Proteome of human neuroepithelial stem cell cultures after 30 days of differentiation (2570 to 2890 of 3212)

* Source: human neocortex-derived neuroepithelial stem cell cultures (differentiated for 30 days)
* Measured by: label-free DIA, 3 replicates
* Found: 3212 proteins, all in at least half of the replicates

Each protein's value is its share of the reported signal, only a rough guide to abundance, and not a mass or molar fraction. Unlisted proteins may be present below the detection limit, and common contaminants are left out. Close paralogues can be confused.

MAP1LC3B [Q9GZQ8]: 32 ppm; SQSTM1 [Q13501]: 32 ppm; NOL11 [Q9H8H0]: 32 ppm; UBL5 [Q9BZL1]: 32 ppm; RBM26 [Q5T8P6]: 32 ppm; CELF2 [O95319]: 32 ppm; HSD17B7 [P56937]: 32 ppm; LAS1L [Q9Y4W2]: 32 ppm; MYO5A [Q9Y4I1]: 32 ppm; GSTM1 [P09488]: 32 ppm; CADM4 [Q8NFZ8]: 32 ppm.
MRC2 [Q9UBG0]: 32 ppm; SNF8 [Q96H20]: 32 ppm; BPHL [Q86WA6]: 32 ppm; MCM4 [P33991]: 32 ppm; CIAO2B [Q9Y3D0]: 32 ppm; VPS51 [Q9UID3]: 32 ppm; MRPS28 [Q9Y2Q9]: 32 ppm; ACSL1 [P33121]: 31 ppm; GRIA1 [P42261]: 31 ppm; EPS8 [Q12929]: 31 ppm; NECAP2 [Q9NVZ3]: 31 ppm.
PTEN [P60484]: 31 ppm; MTA1 [Q13330]: 31 ppm; HABP4 [Q5JVS0]: 31 ppm; IWS1 [Q96ST2]: 31 ppm; LIG3 [P49916]: 31 ppm; PREX1 [Q8TCU6]: 31 ppm; ANKMY2 [Q8IV38]: 31 ppm; ARMH3 [Q5T2E6]: 31 ppm; RBMXL1 [Q96E39]: 31 ppm; SMARCA4 [P51532]: 31 ppm; MCAM [P43121]: 31 ppm.
EIF2B3 [Q9NR50]: 31 ppm; MMP14 [P50281]: 31 ppm; PDCL3 [Q9H2J4]: 31 ppm; CCDC90B [Q9GZT6]: 31 ppm; M6PR [P20645]: 31 ppm; RBBP9 [O75884]: 31 ppm; RAE1 [P78406]: 31 ppm; CSNK1D [P48730]: 31 ppm; BRD3 [Q15059]: 31 ppm; DPYS [Q14117]: 30 ppm; SORCS2 [Q96PQ0]: 30 ppm.
SERINC1 [Q9NRX5]: 30 ppm; VANGL2 [Q9ULK5]: 30 ppm; GOLGB1 [Q14789]: 30 ppm; NRCAM [Q92823]: 30 ppm; EPB41L2 [O43491]: 30 ppm; HSD17B11 [Q8NBQ5]: 30 ppm; LMOD1 [P29536]: 30 ppm; ATP2C1 [P98194]: 30 ppm; GTF3C1 [Q12789]: 30 ppm; EXOSC8 [Q96B26]: 30 ppm; LIN7A [O14910]: 30 ppm.
MAGOH [P61326]: 30 ppm; CALB1 [P05937]: 30 ppm; PML [P29590]: 30 ppm; SNX4 [O95219]: 30 ppm; SEL1L [Q9UBV2]: 30 ppm; TRAM1 [Q15629]: 30 ppm; UBE2O [Q9C0C9]: 30 ppm; SLC9A6 [Q92581]: 29 ppm; ELAC2 [Q9BQ52]: 29 ppm; CSNK1A1 [P48729]: 29 ppm; DDX50 [Q9BQ39]: 29 ppm.
GHITM [Q9H3K2]: 29 ppm; PANK3 [Q9H999]: 29 ppm; MARCHF5 [Q9NX47]: 29 ppm, detected in 2 of 3; LRRC40 [Q9H9A6]: 29 ppm; MRPL53 [Q96EL3]: 29 ppm; MICOS13 [Q5XKP0]: 29 ppm; SYAP1 [Q96A49]: 29 ppm; NACC1 [Q96RE7]: 29 ppm; CCDC9 [Q9Y3X0]: 29 ppm; NLRX1 [Q86UT6]: 29 ppm; STRN [O43815]: 29 ppm.
THUMPD3 [Q9BV44]: 29 ppm; TUBB4A [P04350]: 29 ppm; PALS1 [Q8N3R9]: 29 ppm; PHKB [Q93100]: 28 ppm; RTL8C [A6ZKI3]: 28 ppm; PDS5B [Q9NTI5]: 28 ppm; Mgu [P10746]: 28 ppm; ADPGK [Q9BRR6]: 28 ppm; SMARCE1 [Q969G3]: 28 ppm; CCDC51 [Q96ER9]: 28 ppm; TRIOBP [Q9H2D6]: 28 ppm.
TBRG4 [Q969Z0]: 28 ppm; RAB1A [P62820]: 28 ppm; MAP2K2 [P36507]: 28 ppm; ATG7 [O95352]: 28 ppm; PEF1 [Q9UBV8]: 28 ppm; LEMD3 [Q9Y2U8]: 28 ppm; WDR48 [Q8TAF3]: 28 ppm; PACS2 [Q86VP3]: 28 ppm; PAK1 [Q13153]: 28 ppm; KIFBP [Q96EK5]: 28 ppm; NEDD4 [P46934]: 28 ppm.
NHP2 [Q9NX24]: 28 ppm; HNRNPH1 [P31943]: 28 ppm; CD2AP [Q9Y5K6]: 27 ppm; PCID2 [Q5JVF3]: 27 ppm; APLP2 [Q06481]: 27 ppm; WDR41 [Q9HAD4]: 27 ppm; DNAJC9 [Q8WXX5]: 27 ppm; QRSL1 [Q9H0R6]: 27 ppm; ARMCX1 [Q9P291]: 27 ppm; FNBP1 [Q96RU3]: 27 ppm; HACD2 [Q6Y1H2]: 27 ppm.
MYO18A [Q92614]: 27 ppm; DNAH17 [Q9UFH2]: 27 ppm; AAK1 [Q2M2I8]: 27 ppm; PEX19 [P40855]: 27 ppm; BICD2 [Q8TD16]: 27 ppm; SERPINB8 [P50452]: 27 ppm; NUDT4B [A0A024RBG1]: 27 ppm; HINT3 [Q9NQE9]: 27 ppm; CHD3 [Q12873]: 27 ppm; CCNYL1 [Q8N7R7]: 27 ppm; WARS2 [Q9UGM6]: 27 ppm.
KPNA1 [P52294]: 27 ppm; TCAF1 [Q9Y4C2]: 27 ppm; HPCAL1 [P37235]: 27 ppm; STAM [Q92783]: 27 ppm; ARFGAP1 [Q8N6T3]: 27 ppm; POLR1C [O15160]: 27 ppm; ROCK1 [Q13464]: 27 ppm; METTL3 [Q86U44]: 27 ppm; PLRG1 [O43660]: 27 ppm; FAM136A [Q96C01]: 27 ppm; ADD3 [Q9UEY8]: 26 ppm.
MRPL19 [P49406]: 26 ppm; XRCC1 [P18887]: 26 ppm; FBXL20 [Q96IG2]: 26 ppm; TNC [P24821]: 26 ppm; USP39 [Q53GS9]: 26 ppm; IPO11 [Q9UI26]: 26 ppm; ACAD11 [Q709F0]: 26 ppm; NUP214 [P35658]: 26 ppm; SEC24B [O95487]: 26 ppm; RBPJ [Q06330]: 26 ppm; CEP43 [O95684]: 26 ppm.
DIS3L2 [Q8IYB7]: 26 ppm; PLCD3 [Q8N3E9]: 26 ppm; PKP1 [Q13835]: 26 ppm; UBXN7 [O94888]: 26 ppm; MMAB [Q96EY8]: 26 ppm, detected in 2 of 3; TPMT [P51580]: 25 ppm; FAHD2B [Q6P2I3]: 25 ppm; ELMO2 [Q96JJ3]: 25 ppm; USP24 [Q9UPU5]: 25 ppm; MIA3 [Q5JRA6]: 25 ppm; SMARCA1 [P28370]: 25 ppm.
PTRH2 [Q9Y3E5]: 25 ppm; ANTXR1 [Q9H6X2]: 25 ppm; KPNA3 [O00505]: 25 ppm; SMAP1 [Q8IYB5]: 25 ppm; RNF40 [O75150]: 25 ppm; RNASET2 [O00584]: 25 ppm; RPS27L [Q71UM5]: 25 ppm; RPS27A [P62979]: 25 ppm; DHX36 [Q9H2U1]: 25 ppm; PFKFB2 [O60825]: 25 ppm; AMPD2 [Q01433]: 25 ppm.
GIT1 [Q9Y2X7]: 25 ppm; SLC12A9 [Q9BXP2]: 25 ppm; RFC3 [P40938]: 25 ppm; ABRAXAS2 [Q15018]: 25 ppm; ABCF2 [Q9UG63]: 25 ppm; FAM177A1 [Q8N128]: 25 ppm; HMOX2 [P30519]: 25 ppm, detected in 2 of 3; PLCXD3 [Q63HM9]: 25 ppm, detected in 2 of 3; SRPRA [P08240]: 25 ppm; VKORC1L1 [Q8N0U8]: 25 ppm; HBS1L [Q9Y450]: 24 ppm.
MYO1F [O00160]: 24 ppm; SCYL2 [Q6P3W7]: 24 ppm; UBQLN1 [Q9UMX0]: 24 ppm; RNF20 [Q5VTR2]: 24 ppm; TEX2 [Q8IWB9]: 24 ppm; GGA2 [Q9UJY4]: 24 ppm; POGLUT2 [Q6UW63]: 24 ppm; TMED5 [Q9Y3A6]: 24 ppm; PCDHGC3 [Q9UN70]: 24 ppm; MON2 [Q7Z3U7]: 24 ppm; COG7 [P83436]: 24 ppm.
ARFGAP3 [Q9NP61]: 24 ppm; ATP6V1D [Q9Y5K8]: 24 ppm; INPPL1 [O15357]: 24 ppm; MACROD1 [Q9BQ69]: 24 ppm; PHLDB1 [Q86UU1]: 24 ppm; AKAP12 [Q02952]: 24 ppm; VPS35L [Q7Z3J2]: 24 ppm; RBM22 [Q9NW64]: 24 ppm; STAM2 [O75886]: 24 ppm; PPP2R5D [Q14738]: 24 ppm; WDR47 [O94967]: 24 ppm.
SYMPK [Q92797]: 24 ppm; TBC1D5 [Q92609]: 23 ppm; NUDT12 [Q9BQG2]: 23 ppm; KIAA1217 [Q5T5P2]: 23 ppm; NFS1 [Q9Y697]: 23 ppm; EPHB3 [P54753]: 23 ppm; PNKP [Q96T60]: 23 ppm; SUN2 [Q9UH99]: 23 ppm; PLS3 [P13797]: 23 ppm; RAB6B [Q9NRW1]: 23 ppm; YTHDF3 [Q7Z739]: 23 ppm.
ATL3 [Q6DD88]: 23 ppm; PPP2R5B [Q15173]: 23 ppm; PLOD1 [Q02809]: 23 ppm; C2CD5 [Q86YS7]: 23 ppm; DYNLRB1 [Q9NP97]: 23 ppm; WASHC5 [Q12768]: 23 ppm; SPG11 [Q96JI7]: 23 ppm; RAP1A [P62834]: 23 ppm, detected in 2 of 3; NKX2-4 [Q9H2Z4]: 23 ppm; GOPC [Q9HD26]: 23 ppm; TRAPPC11 [Q7Z392]: 23 ppm.
TMEM30A [Q9NV96]: 23 ppm; ARMCX2 [Q7L311]: 22 ppm; SIN3A [Q96ST3]: 22 ppm; GIT2 [Q14161]: 22 ppm; POLR2H [P52434]: 22 ppm; VTI1B [Q9UEU0]: 22 ppm; NPEPL1 [Q8NDH3]: 22 ppm; ACSS2 [Q9NR19]: 22 ppm; VPS4A [Q9UN37]: 22 ppm; MBNL1 [Q9NR56]: 22 ppm; SLC12A6 [Q9UHW9]: 22 ppm.
RBBP5 [Q15291]: 22 ppm; PAF1 [Q8N7H5]: 22 ppm; XPO5 [Q9HAV4]: 22 ppm; VASP [P50552]: 22 ppm; COL4A2 [P08572]: 22 ppm; ALDOC [P09972]: 22 ppm; TANC1 [Q9C0D5]: 22 ppm; CLCC1 [Q96S66]: 22 ppm; KIF13B [Q9NQT8]: 22 ppm; SYVN1 [Q86TM6]: 22 ppm; NUDCD3 [Q8IVD9]: 22 ppm.
EPHA2 [P29317]: 21 ppm; WDR33 [Q9C0J8]: 21 ppm; ATP6V1G1 [O75348]: 21 ppm; PHLPP1 [O60346]: 21 ppm; RPS6KA3 [P51812]: 21 ppm; PPP2CB [P62714]: 21 ppm; PANK2 [Q9BZ23]: 21 ppm; SHPK [Q9UHJ6]: 21 ppm; CASP6 [P55212]: 21 ppm; SYNE2 [Q8WXH0]: 21 ppm; STX2 [P32856]: 21 ppm.
RPA3 [P35244]: 21 ppm; IQSEC1 [Q6DN90]: 21 ppm; MTM1 [Q13496]: 21 ppm; HCCS [P53701]: 21 ppm; STK11IP [Q8N1F8]: 21 ppm; RANBP9 [Q96S59]: 21 ppm; VRK1 [Q99986]: 21 ppm; AARS2 [Q5JTZ9]: 21 ppm; MARK2 [Q7KZI7]: 21 ppm; EML3 [Q32P44]: 21 ppm; TRIM16L [Q309B1]: 20 ppm.
PPIF [P30405]: 20 ppm; PTP4A1 [Q93096]: 20 ppm; PTP4A2 [Q12974]: 20 ppm; KRAS [P01116]: 20 ppm, detected in 2 of 3; ZFYVE21 [Q9BQ24]: 20 ppm; FPGT [O14772]: 20 ppm; FOCAD [Q5VW36]: 20 ppm; KIAA2013 [Q8IYS2]: 20 ppm; ARHGEF6 [Q15052]: 20 ppm; EGLN1 [Q9GZT9]: 20 ppm; RAB31 [Q13636]: 20 ppm.
BRIX1 [Q8TDN6]: 20 ppm; AKR7L [Q8NHP1]: 20 ppm; CCDC93 [Q567U6]: 20 ppm; PACS1 [Q6VY07]: 20 ppm; HEMK2 [Q9Y5N5]: 20 ppm; MRPS7 [Q9Y2R9]: 20 ppm; TMEM192 [Q8IY95]: 20 ppm; ARHGEF12 [Q9NZN5]: 20 ppm; SEC63 [Q9UGP8]: 20 ppm; IRF2BP1 [Q8IU81]: 20 ppm; IRF2BPL [Q9H1B7]: 20 ppm.
Uncharacterized protein FLJ45252 (Q6ZSR9): 19 ppm; HMBS [P08397]: 19 ppm; BAG3 [O95817]: 19 ppm; ACSS3 [Q9H6R3]: 19 ppm; YES1 [P07947]: 19 ppm; MYORG [Q6NSJ0]: 19 ppm; OGDHL [Q9ULD0]: 19 ppm; TSNAX [Q99598]: 19 ppm; ASAP1 [Q9ULH1]: 19 ppm; DNAH6 [Q9C0G6]: 19 ppm; FBXO7 [Q9Y3I1]: 19 ppm.
SURF1 [Q15526]: 19 ppm; CHERP [Q8IWX8]: 19 ppm; AKAP9 [Q99996]: 19 ppm; ATP1A3 [P13637]: 19 ppm; EXOSC1 [Q9Y3B2]: 19 ppm; SMARCA2 [P51531]: 19 ppm; DYNC2H1 [Q8NCM8]: 19 ppm; SLC27A1 [Q6PCB7]: 19 ppm; PIK3R4 [Q99570]: 19 ppm; SURF6 [O75683]: 19 ppm; TMTC3 [Q6ZXV5]: 19 ppm.
IKBKB [O14920]: 19 ppm; NAA10 [P41227]: 19 ppm, detected in 2 of 3; FAHD1 [Q6P587]: 19 ppm; SPECC1 [Q5M775]: 19 ppm; EFL1 [Q7Z2Z2]: 19 ppm; MRPL13 [Q9BYD1]: 19 ppm; CCDC47 [Q96A33]: 18 ppm; BECN1 [Q14457]: 18 ppm; ERGIC2 [Q96RQ1]: 18 ppm; MMAA [Q8IVH4]: 18 ppm; BIN1 [O00499]: 18 ppm.
FRYL [O94915]: 18 ppm; CDKN2AIP [Q9NXV6]: 18 ppm.